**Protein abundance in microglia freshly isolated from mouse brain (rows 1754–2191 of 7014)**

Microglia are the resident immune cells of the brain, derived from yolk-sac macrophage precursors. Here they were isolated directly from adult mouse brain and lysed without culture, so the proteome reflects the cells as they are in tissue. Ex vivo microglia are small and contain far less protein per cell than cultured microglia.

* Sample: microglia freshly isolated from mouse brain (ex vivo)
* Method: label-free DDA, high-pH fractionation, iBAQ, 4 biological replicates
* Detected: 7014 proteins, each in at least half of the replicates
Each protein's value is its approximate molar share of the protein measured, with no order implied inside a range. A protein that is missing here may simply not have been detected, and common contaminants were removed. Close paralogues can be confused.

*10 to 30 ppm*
Angio-associated migratory cell protein (Aamp) [J3QN89]; ATP-binding cassette sub-family F member 1 (Abcf1) [Q6P542]; BRISC complex subunit Abraxas 2 (Abraxas2) [Q3TCJ1]; Isobutyryl-CoA dehydrogenase, mitochondrial (Acad8) [Q9D7B6]; Short/branched chain specific acyl-CoA dehydrogenase, mitochondrial (Acadsb) [Q9DBL1]; Lysosomal acid phosphatase (Acp2) [P24638]; Long-chain-fatty-acid--CoA ligase 6 (Acsl6) [Q91WC3]; Acetyl-coenzyme A synthetase 2-like, mitochondrial (Acss1) [Q99NB1]; Alpha-adducin (Add1) [Q9QYC0]; Adhesion G protein-coupled receptor E1 (Adgre1) [Q61549]; 2-aminoethanethiol dioxygenase (Ado) [Q6PDY2]; ADP-dependent glucokinase (Adpgk) [Q8VDL4]; Proteasomal ubiquitin receptor ADRM1 (Adrm1) [Q9JKV1]; ATPase family gene 2 protein homolog A (Afg2a) [Q3UMC0].
Acylglycerol kinase, mitochondrial (Agk) [Q9ESW4]; RAC-alpha serine/threonine-protein kinase (Akt1) [P31750]; Aldehyde dehydrogenase family 16 member A1 (Aldh16a1) [Q571I9]; Delta-1-pyrroline-5-carboxylate dehydrogenase, mitochondrial (Aldh4a1) [Q8CHT0]; N-acetylglucosamine-6-phosphate deacetylase (Amdhd2) [Q8JZV7]; AP-1 complex subunit beta-1 (Ap1b1) [O35643]; AP-2 complex subunit alpha-2 (Ap2a2) [P17427]; AP-3 complex subunit beta-1 (Ap3b1) [Q9Z1T1]; AP-3 complex subunit delta-1 (Ap3d1) [O54774]; AP-3 complex subunit sigma-1 (Ap3s1) [Q9DCR2]; Acylamino-acid-releasing enzyme (Apeh) [Q8R146]; MICOS complex subunit Mic27 (Apool) [Q78IK4]; ADP-ribosylation factor 6 (Arf6) [P62331]; Rho GTPase-activating protein 25 (Arhgap25) [Q8BYW1].
E3 ubiquitin-protein ligase ARIH1 (Arih1) [Q9Z1K5]; ADP-ribosylation factor-like protein 1 (Arl1) [P61211]; ADP-ribosylation factor-like protein 6-interacting protein 6 (Arl6ip6) [Q8BH07]; Armadillo repeat-containing protein 10 (Armc10) [Q9D0L7]; cAMP-regulated phosphoprotein 19 (Arpp19) [P56212]; Tether containing UBX domain for GLUT4 (Aspscr1) [Q8VBT9]; Ubiquitin-like-conjugating enzyme ATG3 (Atg3) [Q9CPX6]; Endoplasmic reticulum transmembrane helix translocase (Atp13a1) [Q9EPE9]; Sodium/potassium-transporting ATPase subunit beta-3 (Atp1b3) [P97370]; Ataxin-2-like protein (Atxn2l) [Q7TQH0]; B-cell receptor-associated protein 29 (Bcap29) [Q61334]; BET1 homolog (Bet1) [O35623]; BH3-interacting domain death agonist (Bid) [P70444]; Serine hydrolase BPHL (Bphl) [Q8R164].
Lys-63-specific deubiquitinase BRCC36 (Brcc3) [P46737]; Bromodomain-containing protein 2 (Brd2) [Q7JJ13]; 18S rRNA (guanine-N(7))-methyltransferase (Bud23) [Q9CY21]; Caspase recruitment domain-containing protein 9 (Card9) [A2AIV8]; Caspase-1 (Casp1) [P29452]; Caspase-6 (Casp6) [O08738]; Caveolae-associated protein 1 (Cavin1) [O54724]; Cerebellin-4 (Cbln4) [Q8BME9]; Coiled-coil domain-containing protein 22 (Ccdc22) [Q9JIG7]; Coiled-coil domain-containing protein 6 (Ccdc6) [D3YZP9]; Coiled-coil domain-containing protein 86 (Ccdc86) [Q9JJ89]; CD82 antigen (Cd82) [P40237]; Cell division cycle protein 16 homolog (Cdc16) [Q8R349]; Cell division cycle protein 23 homolog (Cdc23) [Q8BGZ4].
Protein CDV3 (Cdv3) [Q4VAA2]; Choline/ethanolaminephosphotransferase 1 (Cept1) [Q8BGS7]; Ceramide synthase 2 (Cers2) [Q924Z4]; Cilia- and flagella-associated protein 20 (Cfap20) [Q8BTU1]; Charged multivesicular body protein 2b (Chmp2b) [Q8BJF9]; Putative lipid scramblase CLPTM1 (Clptm1) [Q8VBZ3]; Calponin-1 (Cnn1) [Q08091]; Bifunctional coenzyme A synthase (Coasy) [Q9DBL7]; COMM domain-containing protein 4 (Commd4) [Q9CQ02]; Coatomer subunit epsilon (Cope) [O89079]; Coatomer subunit gamma-1 (Copg1) [Q9QZE5]; Coatomer subunit gamma-2 (Copg2) [Q9QXK3]; Coatomer subunit zeta-1 (Copz1) [P61924]; Copine-1 (Cpne1) [Q8C166].
Serine/threonine-protein phosphatase CPPED1 (Cpped1) [Q8BFS6]; Cleavage and polyadenylation specificity factor subunit 1 (Cpsf1) [Q9EPU4]; Cleavage and polyadenylation specificity factor subunit 2 (Cpsf2) [O35218]; Cleavage and polyadenylation specificity factor subunit 4 (Cpsf4) [Q8BQZ5]; Quinone oxidoreductase-like protein 2 (Cryzl2) [Q3UNZ8]; Cold shock domain-containing protein E1 (Csde1) [Q91W50]; Casein kinase I isoform delta (Csnk1d) [Q9DC28]; Casein kinase II subunit alpha' (Csnk2a2) [O54833]; CTP synthase 2 (Ctps2) [P70303]; Cullin-1 (Cul1) [Q9WTX6]; Cullin-3 (Cul3) [Q9JLV5]; Copper homeostasis protein cutC homolog (Cutc) [Q9D8X1]; Spliceosome-associated protein CWC27 homolog (Cwc27) [Q3TKY6]; Fractalkine (Cx3cl1) [O35188].
CX3C chemokine receptor 1 (Cx3cr1) [Q9Z0D9]; CXXC-type zinc finger protein 5 (Cxxc5) [Q91WA4]; Lysosomal membrane ascorbate-dependent ferrireductase CYB561A3 (Cyb561a3) [Q6P1H1]; CXXC motif containing zinc binding protein (Czib) [Q8BHG2]; DDB1- and CUL4-associated factor 7 (Dcaf7) [P61963]; Dynactin subunit 1 (Dctn1) [O08788]; DET1- and DDB1-associated protein 1 (Dda1) [Q9D9Z5]; Putative hydrolase DDAH2 (Ddah2) [Q99LD8]; Protein DDI1 homolog 2 (Ddi2) [A2ADY9]; ATP-dependent RNA helicase DDX18 (Ddx18) [Q8K363]; ATP-dependent RNA helicase DDX39A (Ddx39a) [Q8VDW0]; D-glutamate cyclase, mitochondrial (Dglucy) [Q8BH86]; Dehydrogenase/reductase SDR family member 7B (Dhrs7b) [Q99J47]; DNA methyltransferase 1-associated protein 1 (Dmap1) [Q9JI44].
DnaJ homolog subfamily B member 1 (Dnajb1) [Q9QYJ3]; DnaJ homolog subfamily B member 6 (Dnajb6) [O54946]; DnaJ homolog subfamily C member 7 (Dnajc7) [Q9QYI3]; Deoxynucleotidyltransferase terminal-interacting protein 2 (Dnttip2) [Q8R2M2]; Dipeptidyl peptidase 2 (Dpp7) [Q9ET22]; Developmentally-regulated GTP-binding protein 1 (Drg1) [P32233]; Cytoplasmic dynein 1 light intermediate chain 1 (Dync1li1) [Q8R1Q8]; Dynein light chain roadblock-type 1 (Dynlrb1) [P62627]; Dynein light chain Tctex-type 1 (Dynlt1) [P51807]; Dynein light chain Tctex-type 3 (Dynlt3) [P56387]; Delta(3,5)-Delta(2,4)-dienoyl-CoA isomerase, mitochondrial (Ech1) [O35459]; Enoyl-CoA delta isomerase 2 (Eci2) [Q9WUR2]; Polycomb protein EED (Eed) [Q921E6]; Eukaryotic translation initiation factor 1A, X-chromosomal (Eif1ax) [Q8BMJ3].
Eukaryotic translation initiation factor 2A (Eif2a) [Q8BJW6]; Eukaryotic translation initiation factor 3 subunit K (Eif3k) [Q9DBZ5]; Eukaryotic translation initiation factor 4 gamma 2 (Eif4g2) [Q62448]; Eukaryotic translation initiation factor 5B (Eif5b) [Q05D44]; ER membrane protein complex subunit 4 (Emc4) [Q9CZX9]; Endoplasmic reticulum membrane protein complex subunit 7 (Emc7) [Q9EP72]; Ribosomal RNA small subunit methyltransferase NEP1 (Emg1) [O35130]; Gamma-enolase (Eno2) [P17183]; Enolase-phosphatase E1 (Enoph1) [Q8BGB7]; Alpha-endosulfine (Ensa) [P60840]; Endoplasmic reticulum aminopeptidase 1 (Erap1) [Q9EQH2]; Ergosterol biosynthetic protein 28 homolog (Erg28) [Q9ERY9]; Endoplasmic reticulum-Golgi intermediate compartment protein 3 (Ergic3) [Q9CQE7]; Endoplasmic reticulum lectin 1 (Erlec1) [Q8VEH8].
Extended synaptotagmin-1 (Esyt1) [Q3U7R1]; Exosome complex component 10 (Exosc10) [P56960]; FAS-associated factor 2 (Faf2) [Q3TDN2]; Fas apoptotic inhibitory molecule 1 (Faim) [Q9WUD8]; Protein FAM133B (Fam133b) [Q9CVI2]; Protein FAM76B (Fam76b) [Q80XP8]; High affinity immunoglobulin gamma Fc receptor I (Fcgr1) [P26151]; Low affinity immunoglobulin gamma Fc region receptor II (Fcgr2) [P08101]; Peptidyl-prolyl cis-trans isomerase FKBP8 (Fkbp8) [O35465]; Formin-like protein 1 (Fmnl1) [Q9JL26]; Flavin-containing monooxygenase 5 (Fmo5) [P97872]; Ketosamine-3-kinase (Fn3krp) [Q8K274]; Formin-binding protein 1 (Fnbp1) [Q80TY0]; Forkhead box protein K1 (Foxk1) [P42128].
UAP56-interacting factor (Fyttd1) [Q91Z49]; Galactose mutarotase (Galm) [Q8K157]; Polypeptide N-acetylgalactosaminyltransferase 1 (Galnt1) [O08912]; Trifunctional purine biosynthetic protein adenosine-3 (Gart) [Q64737]; Guanylate-binding protein 7 (Gbp7) [Q91Z40]; Stalled ribosome sensor GCN1 (Gcn1) [E9PVA8]; Guanine nucleotide-binding protein G(q) subunit alpha (Gnaq) [P21279]; Glycerol-3-phosphate dehydrogenase, mitochondrial (Gpd2) [Q64521]; Phosphatidylinositol-glycan-specific phospholipase D (Gpld1) [O70362]; GRB2-related adapter protein (Grap) [Q9CX99]; Transcription initiation factor IIB (Gtf2b) [P62915]; General transcription factor IIF subunit 1 (Gtf2f1) [Q3THK3]; GTP-binding protein 1 (Gtpbp1) [O08582]; Glycogenin-1 (Gyg1) [Q9R062].
Histone H3.3 (H3-3a/H3-5) [P84244]; Tyrosine-protein kinase HCK (Hck) [P08103]; Hepatoma-derived growth factor-related protein 3 (Hdgfl3) [Q9JMG7]; Hepatocyte growth factor-regulated tyrosine kinase substrate (Hgs) [Q99LI8]; 3-hydroxyisobutyrate dehydrogenase, mitochondrial (Hibadh) [Q99L13]; 3-hydroxyisobutyryl-CoA hydrolase, mitochondrial (Hibch) [Q8QZS1]; Helicase-like transcription factor (Hltf) [Q6PCN7]; Signal peptide peptidase (Hm13) [Q9D8V0]; 15-hydroxyprostaglandin dehydrogenase [NAD(+)] (Hpgd) [Q8VCC1]; HCLS1-binding protein 3 (Hs1bp3) [Q3TC93]; Isoamyl acetate-hydrolyzing esterase 1 homolog (Iah1) [Q9DB29]; Interferon-activable protein 204 (Ifi204) [P0DOV2]; Interferon-induced 35 kDa protein homolog (Ifi35) [Q9D8C4]; Pro-interleukin-16 (Il16) [O54824].
Iron-sulfur cluster assembly enzyme ISCU (Iscu) [Q9D7P6]; Ubiquitin-like protein ISG15 (Isg15) [Q64339]; IST1 homolog (Ist1) [Q9CX00]; Pre-mRNA-splicing factor ISY1 homolog (Isy1) [Q69ZQ2]; Integrin alpha-6 (Itga6) [Q61739]; Inosine triphosphate pyrophosphatase (Itpa) [Q9D892]; Lysine-specific histone demethylase 1A (Kdm1a) [Q6ZQ88]; Keratin, type I cytoskeletal 18 (Krt18) [P05784]; Serine beta-lactamase-like protein LACTB, mitochondrial (Lactb) [Q9EP89]; La-related protein 7 (Larp7) [Q05CL8]; Lipase maturation factor 1 (Lmf1) [Q3U3R4]; Rhombotin-2 (Lmo2) [P25801]; Lon protease homolog, mitochondrial (Lonp1) [Q8CGK3]; Leucine-rich PPR motif-containing protein, mitochondrial (Lrpprc) [Q6PB66].
Leucine-rich repeat-containing protein 47 (Lrrc47) [Q505F5]; Protein LSM14 homolog A (Lsm14a) [Q8K2F8]; Mitotic spindle assembly checkpoint protein MAD1 (Mad1l1) [Q9WTX8]; Myelin-associated glycoprotein (Mag) [P20917]; Alpha-mannosidase 2C1 (Man2c1) [Q91W89]; Amine oxidase [flavin-containing] B (Maob) [Q8BW75]; Dual specificity mitogen-activated protein kinase kinase 6 (Map2k6) [P70236]; MAP7 domain-containing protein 1 (Map7d1) [A2AJI0]; MAP kinase-activated protein kinase 2 (Mapkapk2) [P49138]; MAP kinase-activated protein kinase 5 (Mapkapk5) [O54992]; Mitochondrial antiviral-signaling protein (Mavs) [Q8VCF0]; Protein max (Max) [P28574]; Methyl-CpG-binding domain protein 2 (Mbd2) [Q9Z2E1]; Mapk-regulated corepressor-interacting protein 1 (Mcrip1) [Q3UGS4].
Mitochondrial calcium uniporter regulator 1 (Mcur1) [Q9CXD6]; Chromatin modification-related protein MEAF6 (Meaf6) [Q2VPQ9]; Methionine aminopeptidase 2 (Metap2) [O08663]; Adenylyltransferase and sulfurtransferase MOCS3 (Mocs3) [A2BDX3]; Mannosyl-oligosaccharide glucosidase (Mogs) [Q80UM7]; Macrophage-expressed gene 1 protein (Mpeg1) [A1L314]; 3-mercaptopyruvate sulfurtransferase (Mpst) [Q99J99]; Methylthioribose-1-phosphate isomerase (Mri1) [Q9CQT1]; RNA-binding protein Musashi homolog 2 (Msi2) [Q920Q6]; Mitochondrial carrier homolog 1 (Mtch1) [Q791T5]; Metaxin-2 (Mtx2) [O88441]; Unconventional myosin-XVIIIa (Myo18a) [Q9JMH9]; Unconventional myosin-If (Myo1f) [P70248]; N-alpha-acetyltransferase 50 (Naa50) [Q6PGB6].
N-acetyl-D-glucosamine kinase (Nagk) [Q9QZ08]; Gamma-soluble NSF attachment protein (Napg) [Q9CWZ7]; NADH dehydrogenase [ubiquinone] 1 alpha subcomplex subunit 11 (Ndufa11) [Q9D8B4]; NADH dehydrogenase [ubiquinone] 1 beta subcomplex subunit 9 (Ndufb9) [Q9CQJ8]; NADH dehydrogenase [ubiquinone] iron-sulfur protein 8, mitochondrial (Ndufs8) [Q8K3J1]; Negative elongation factor A (Nelfa) [Q8BG30]; Negative elongation factor B (Nelfb) [Q8C4Y3]; Negative elongation factor D (Nelfcd) [Q922L6]; Negative elongation factor E (Nelfe) [P19426]; 60S ribosome subunit biogenesis protein NIP7 homolog (Nip7) [Q9CXK8]; Protein NipSnap homolog 3B (Nipsnap3b) [Q9CQE1]; Nucleoside diphosphate kinase 3 (Nme3) [Q9WV85]; N-myc-interactor (Nmi) [O35309]; U3 small nucleolar RNA-associated protein NOL7 (Nol7) [Q9D7Z3].
Nucleolar and coiled-body phosphoprotein 1 (Nolc1) [E9Q5C9]; BOS complex subunit NOMO1 (Nomo1) [Q6GQT9]; Nitric oxide synthase-interacting protein (Nosip) [Q9D6T0]; RNA-binding protein Nova-2 (Nova2) [A0A1W2P872]; NPC intracellular cholesterol transporter 1 (Npc1) [O35604]; Nuclear protein localization protein 4 homolog (Nploc4) [P60670]; Neuroplastin (Nptn) [P97300]; Ribosyldihydronicotinamide dehydrogenase [quinone] (Nqo2) [Q9JI75]; Nurim (Nrm) [Q8VC65]; U8 snoRNA-decapping enzyme (Nudt16) [Q6P3D0]; Protein numb homolog (Numb) [Q9QZS3]; Nuclear pore complex protein Nup107 (Nup107) [Q8BH74]; Nuclear pore complex protein Nup160 (Nup160) [Q9Z0W3]; Nuclear pore membrane glycoprotein 210 (Nup210) [Q9QY81].
Nuclear pore complex protein Nup214 (Nup214) [Q80U93]; Nuclear pore complex protein Nup50 (Nup50) [Q9JIH2]; Nuclear pore complex protein Nup88 (Nup88) [Q8CEC0]; Dynamin-like GTPase OPA1, mitochondrial (Opa1) [P58281]; ORM1-like protein 2 (Ormdl2) [Q9CQZ0]; Serine/threonine-protein kinase OSR1 (Oxsr1) [Q6P9R2]; Prolyl 4-hydroxylase subunit alpha-1 (P4ha1) [Q60715]; RNA polymerase II-associated factor 1 homolog (Paf1) [Q8K2T8]; Phosphoprotein associated with glycosphingolipid-enriched microdomains 1 (Pag1) [Q3U1F9]; Polyadenylate-binding protein-interacting protein 1 (Paip1) [Q8VE62]; Poly(A) polymerase alpha (Papola) [Q61183]; Poly(A)-specific ribonuclease PARN (Parn) [Q8VDG3]; Protein mono-ADP-ribosyltransferase PARP3 (Parp3) [Q3ULW8]; Pyruvate carboxylase, mitochondrial (Pc) [Q05920].
PCI domain-containing protein 2 (Pcid2) [Q8BFV2]; mRNA (2'-O-methyladenosine-N(6)-)-methyltransferase (Pcif1) [P59114]; Phosphoenolpyruvate carboxykinase [GTP], mitochondrial (Pck2) [Q8BH04]; Prenylcysteine oxidase 1-like (Pcyox1l) [Q8C7K6]; Choline-phosphate cytidylyltransferase A (Pcyt1a) [P49586]; Programmed cell death protein 10 (Pdcd10) [Q8VE70]; cGMP-inhibited 3',5'-cyclic phosphodiesterase 3B (Pde3b) [Q61409]; Protein disulfide-isomerase A5 (Pdia5) [Q921X9]; PDZ and LIM domain protein 4 (Pdlim4) [P70271]; PDZ and LIM domain protein 5 (Pdlim5) [Q8CI51]; Proline-, glutamic acid- and leucine-rich protein 1 (Pelp1) [Q9DBD5]; Peroxisomal membrane protein PEX14 (Pex14) [Q9R0A0]; Peroxisomal targeting signal 1 receptor (Pex5) [O09012]; Prefoldin subunit 1 (Pfdn1) [Q9CWM4].
ATP-dependent 6-phosphofructokinase, muscle type (Pfkm) [P47857]; Geranylgeranyl transferase type-1 subunit beta (Pggt1b) [Q8BUY9]; Phosphoacetylglucosamine mutase (Pgm3) [Q9CYR6]; Lysine-specific demethylase PHF2 (Phf2) [Q9WTU0]; Phosphatidylinositol 5-phosphate 4-kinase type-2 beta (Pip4k2b) [Q80XI4]; Type 1 phosphatidylinositol 4,5-bisphosphate 4-phosphatase (Pip4p1) [Q3TWL2]; Plakophilin-4 (Pkp4) [Q68FH0]; Cytosolic phospholipase A2 (Pla2g4a) [P47713]; 1-phosphatidylinositol 4,5-bisphosphate phosphodiesterase delta-1 (Plcd1) [Q8R3B1]; Mitochondrial-processing peptidase subunit beta (Pmpcb) [Q9CXT8]; DNA-directed RNA polymerase II subunit RPB9 (Polr2i) [P60898]; POU domain, class 2, transcription factor 1 (Pou2f1) [P25425]; Peptidyl-prolyl cis-trans isomerase-like 4 (Ppil4) [Q9CXG3]; Protein phosphatase 1A (Ppm1a) [P49443].
Protein phosphatase 1H (Ppm1h) [Q3UYC0]; Serine/threonine-protein phosphatase PP1-gamma catalytic subunit (Ppp1cc) [P63087]; Protein phosphatase 1 regulatory subunit 14B (Ppp1r14b) [Q62084]; Protein phosphatase 1 regulatory subunit 21 (Ppp1r21) [Q3TDD9]; Serine/threonine-protein phosphatase 2A 55 kDa regulatory subunit B alpha isoform (Ppp2r2a) [Q6P1F6]; Serine/threonine-protein phosphatase 4 catalytic subunit (Ppp4c) [P97470]; Serine/threonine-protein phosphatase 4 regulatory subunit 2 (Ppp4r2) [Q0VGB7]; Serine/threonine-protein phosphatase 4 regulatory subunit 3A (Ppp4r3a) [Q6P2K6]; Papillary Renal Cell carcinoma (Translocation-associated) (Prcc) [Q9EQC8]; Phosphatidylinositol 3,4,5-trisphosphate-dependent Rac exchanger 1 protein (Prex1) [Q69ZK0]; 5'-AMP-activated protein kinase subunit gamma-1 (Prkag1) [O54950]; Serine/threonine-protein kinase PRP4 homolog (Prp4k) [Q61136]; Phosphoserine phosphatase (Psph) [Q99LS3]; Prostaglandin reductase 1 (Ptgr1) [Q91YR9].
Tyrosine-protein phosphatase non-receptor type 11 (Ptpn11) [P35235]; Peptidyl-tRNA hydrolase 2, mitochondrial (Ptrh2) [Q8R2Y8]; Partner of Y14 and mago (Pym1) [Q8CHP5]; Uncharacterized protein KIAA1143 homolog (Q8K039); UPF0729 protein C18orf32 homolog (Q91WE4); Glutamine--tRNA ligase (Qars1) [Q8BML9]; Transcriptional regulator QRICH1 (Qrich1) [Q3UA37]; Ras-related protein Rab-4B (Rab4b) [Q91ZR1]; GEL complex subunit OPTI (Rab5if) [Q9CQT9]; Ras-related protein Rab-6B (Rab6b) [P61294]; UV excision repair protein RAD23 homolog A (Rad23a) [P54726]; DNA repair protein RAD50 (Rad50) [P70388]; Ras-related protein Ral-A (Rala) [P63321]; Ras-related protein Rap-1A (Rap1a) [P62835].
Ras association domain-containing protein 2 (Rassf2) [Q8BMS9]; RNA-binding protein 10 (Rbm10) [Q99KG3]; RNA-binding protein 28 (Rbm28) [Q8CGC6]; RNA-binding protein 42 (Rbm42) [Q91V81]; Recombining binding protein suppressor of hairless (Rbpj) [P31266]; CapZ-interacting protein (Rcsd1) [Q3UZA1]; Transcription factor p65 (Rela) [Q04207]; Oligoribonuclease, mitochondrial (Rexo2) [Q9D8S4]; GTP-binding protein Rheb (Rheb) [Q921J2]; E3 ubiquitin-protein ligase RING1 (Ring1) [O35730]; E3 ubiquitin-protein ligase BRE1A (Rnf20) [Q5DTM8]; Replication protein A 70 kDa DNA-binding subunit (Rpa1) [Q8VEE4]; Large ribosomal subunit protein eL37 (Rpl37) [Q9D823]; Ribonuclease P protein subunit p30 (Rpp30) [O88796].
Regulation of nuclear pre-mRNA domain-containing protein 2 (Rprd2) [Q6NXI6]; Ribosomal protein S6 kinase alpha-3 (Rps6ka3) [P18654]; Ras-related protein R-Ras (Rras) [P10833]; U3 small nucleolar RNA-interacting protein 2 (Rrp9) [Q91WM3]; Arginine/serine-rich coiled-coil protein 2 (Rsrc2) [A2RTL5]; RNA polymerase-associated protein RTF1 homolog (Rtf1) [A2AQ19]; Replication termination factor 2 (Rtf2) [Q99K95]; Sorting and assembly machinery component 50 homolog (Samm50) [Q8BGH2]; SR-related and CTD-associated factor 8 (Scaf8) [Q6DID3]; Sec1 family domain-containing protein 1 (Scfd1) [Q8BRF7]; Selenocysteine lyase (Scly) [Q9JLI6]; Secernin-3 (Scrn3) [Q3TMH2]; Protein transport protein Sec23B (Sec23b) [Q9D662]; SEC24 homolog C, COPII coat complex component (Sec24c) [G3X972].
Translocation protein SEC62 (Sec62) [Q8BU14]; Nucleoporin SEH1 (Seh1l) [Q8R2U0]; Selenoprotein F (Selenof) [Q9ERR7]; Septin-11 (Septin11) [Q8C1B7]; Small glutamine-rich tetratricopeptide repeat-containing protein alpha (Sgta) [Q8BJU0]; SH3 domain-containing kinase-binding protein 1 (Sh3kbp1) [Q8R550]; Tyrosine-protein phosphatase non-receptor type substrate 1 (Sirpa) [P97797]; NAD-dependent protein deacetylase sirtuin-7 (Sirt7) [Q8BKJ9]; Src kinase-associated phosphoprotein 2 (Skap2) [Q3UND0]; Solute carrier family 12 member 2 (Slc12a2) [P55012]; Solute carrier family 12 member 9 (Slc12a9) [Q99MR3]; Solute carrier family 15 member 4 (Slc15a4) [Q91W98]; Excitatory amino acid transporter 1 (Slc1a3) [P56564]; Stromal membrane-associated protein 1 (Smap1) [Q91VZ6].
Sphingomyelin phosphodiesterase 4 (Smpd4) [Q6ZPR5]; Vacuolar-sorting protein SNF8 (Snf8) [Q9CZ28]; U4/U6.U5 small nuclear ribonucleoprotein 27 kDa protein (Snrnp27) [Q8K194]; Sorting nexin-17 (Snx17) [Q8BVL3]; Sperm-associated antigen 7 (Spag7) [Q7TNE3]; Spectrin beta chain, non-erythrocytic 1 (Sptbn1) [Q62261]; Signal recognition particle receptor subunit beta (Srprb) [P47758]; Serine/arginine repetitive matrix protein 1 (Srrm1) [Q52KI8]; Translocon-associated protein subunit gamma (Ssr3) [Q9DCF9]; Cohesin subunit SA-1 (Stag1) [Q9D3E6]; Signal transducer and activator of transcription 1 (Stat1) [P42225]; Signal transducer and activator of transcription 5B (Stat5b) [P42232]; Signal transducer and transcription activator 6 (Stat6) [P52633]; Double-stranded RNA-binding protein Staufen homolog 1 (Stau1) [Q9Z108].
STING ER exit protein (Steep1) [Q8VDP2]; Serine/threonine-protein kinase 24 (Stk24) [Q99KH8]; Stomatin-like protein 2, mitochondrial (Stoml2) [Q99JB2]; Dolichyl-diphosphooligosaccharide--protein glycosyltransferase subunit STT3B (Stt3b) [Q3TDQ1]; Syntaxin-1A (Stx1a) [O35526]; Syntaxin-binding protein 1 (Stxbp1) [O08599]; Transcription elongation factor SPT6 (Supt6h) [Q62383]; Surfeit locus protein 6 (Surf6) [P70279]; Synapse-associated protein 1 (Syap1) [Q9D5V6]; Pre-mRNA-splicing factor SYF2 (Syf2) [Q9D198]; Symplekin (Sympk) [Q80X82]; Tapasin (Tapbp) [Q9R233]; Threonine--tRNA ligase 1, cytoplasmic (Tars1) [Q9D0R2]; Tax1-binding protein 3 (Tax1bp3) [Q9DBG9].
Transducin beta-like protein 2 (Tbl2) [Q9R099]; Telomeric repeat-binding factor 2 (Terf2) [O35144]; Transcription factor E3 (Tfe3) [Q64092]; TGF-beta receptor type-1 (Tgfbr1) [Q64729]; THO complex subunit 3 (Thoc3) [Q8VE80]; TRAF-interacting protein with FHA domain-containing protein A (Tifa) [Q793I8]; TRAF-interacting protein with FHA domain-containing protein B (Tifab) [Q8JZM6]; Mitochondrial import inner membrane translocase subunit TIM50 (Timm50) [Q9D880]; Tight junction protein 1 (Tjp1) [P39447]; Transducin-like enhancer protein 3 (Tle3) [Q08122]; Toll-like receptor 3 (Tlr3) [Q99MB1]; Transmembrane 9 superfamily member 4 (Tm9sf4) [Q8BH24]; Transmembrane and coiled-coil domain protein 3 (Tmcc3) [Q8R310]; Transmembrane emp24 domain-containing protein 4 (Tmed4) [Q8R1V4].
Transmembrane protein 256 (Tmem256) [Q5F285]; Transportin-3 (Tnpo3) [Q6P2B1]; Mitochondrial import receptor subunit TOM20 homolog (Tomm20) [Q9DCC8]; Mitochondrial import receptor subunit TOM70 (Tomm70) [Q9CZW5]; Tropomyosin beta chain (Tpm2) [P58774]; Tropomyosin alpha-4 chain (Tpm4) [Q6IRU2]; E3 ubiquitin/ISG15 ligase TRIM25 (Trim25) [Q61510]; E3 ubiquitin-protein ligase TRIP12 (Trip12) [G5E870]; tRNA (adenine(58)-N(1))-methyltransferase non-catalytic subunit TRM6 (Trmt6) [Q8CE96]; Tumor protein p53-inducible protein 11 (Trp53i11) [Q4QQM4]; Tetratricopeptide repeat protein 38 (Ttc38) [A3KMP2]; Tubulin alpha-4A chain (Tuba4a) [P68368]; Thioredoxin domain-containing protein 5 (Txndc5) [Q91W90]; Ubiquitin-conjugating enzyme E2 G2 (Ube2g2) [P60605].
Ubiquitin-conjugating enzyme E2 J1 (Ube2j1) [Q9JJZ4]; Ubiquilin-1 (Ubqln1) [Q8R317]; Ubiquitin carboxyl-terminal hydrolase isozyme L3 (Uchl3/Uchl4) [Q9JKB1]; Ubiquitin recognition factor in ER-associated degradation protein 1 (Ufd1) [P70362]; Upstream stimulatory factor 1 (Usf1) [Q61069]; Probable U3 small nucleolar RNA-associated protein 11 (Utp11) [Q9CZJ1]; Vesicle-associated membrane protein 2 (Vamp2) [P63044]; Vacuolar ATPase assembly protein VMA22 (Vma22) [Q8VE99]; Vacuolar protein sorting-associated protein 28 homolog (Vps28) [Q9D1C8]; Vacuolar protein sorting-associated protein 45 (Vps45) [P97390]; Vacuolar protein sorting-associated protein 52 homolog (Vps52) [Q8C754]; Serine/threonine-protein kinase VRK3 (Vrk3) [Q8K3G5]; V-type immunoglobulin domain-containing suppressor of T-cell activation (Vsir) [Q9D659]; Ribosome biogenesis protein WDR12 (Wdr12) [Q9JJA4].
Serine/threonine-protein kinase WNK1 (Wnk1) [P83741]; Pre-mRNA-splicing factor SYF1 (Xab2) [Q9DCD2]; X-ray repair cross-complementing protein 6 (Xrcc6) [P23475]; YLP motif-containing protein 1 (Ylpm1) [Q9R0I7]; YTH domain-containing protein 1 (Ythdc1) [E9Q5K9]; YTH domain-containing family protein 2 (Ythdf2) [Q91YT7]; YTH domain-containing family protein 3 (Ythdf3) [Q8BYK6]; Zinc finger CCCH domain-containing protein 11A (Zc3h11a) [Q6NZF1]; Zinc finger CCCH domain-containing protein 14 (Zc3h14) [Q8BJ05]; Zinc finger CCCH domain-containing protein 4 (Zc3h4) [Q6ZPZ3]; Zinc finger CCHC domain-containing protein 8 (Zcchc8) [Q9CYA6]; Zinc finger E-box-binding homeobox 2 (Zeb2) [Q9R0G7]; Zinc finger protein 62 (Zfp62) [Q8C827]; CAAX prenyl protease 1 homolog (Zmpste24) [Q80W54].
Zinc finger MYND domain-containing protein 11 (Zmynd11) [Q8R5C8]; Zinc finger protein 24 (Znf24) [Q91VN1]; Zinc finger protein 638 (Znf638) [Q61464]; Zyxin (Zyx) [Q62523].